**OGT (O-linked N-acetylglucosamine (GlcNAc) transferase), Chlorocebus sabaeus**

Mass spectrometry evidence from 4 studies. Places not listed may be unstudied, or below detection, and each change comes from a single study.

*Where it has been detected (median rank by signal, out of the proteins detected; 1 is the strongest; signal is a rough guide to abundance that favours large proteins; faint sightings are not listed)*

COS-7 cells	no. 2000 of 7900 (1 study)
Vero E6 cells	no. 2100 of 5100 (2 studies, 2000 to 2300)
Vero E6 cells (Chlorocebus sabaeus with Severe acute respiratory syndrome coronavirus 2)	no. 2500 of 4400 (3 studies, 1400 to 2800)